Title: Pseudomonas entomophila Oligoribonuclease (orn) [Q1I440]

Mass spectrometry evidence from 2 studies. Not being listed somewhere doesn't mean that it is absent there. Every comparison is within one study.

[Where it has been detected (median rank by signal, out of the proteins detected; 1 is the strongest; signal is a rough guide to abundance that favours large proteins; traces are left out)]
* cultured cells — rank 1400 of 3200 (1 study)
* gut (Drosophila melanogaster with Pseudomonas entomophila) — rank 3400 of 4900 (1 study)

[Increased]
* dissected guts of adult male Drosophila melanogaster; P. entomophila infection (6 h) vs uninfected: quantified only in male 6 h infected (n=5)
* dissected guts of adult male Drosophila melanogaster; P. entomophila infection (16 h) vs uninfected: quantified only in male 16 h infected (n=5)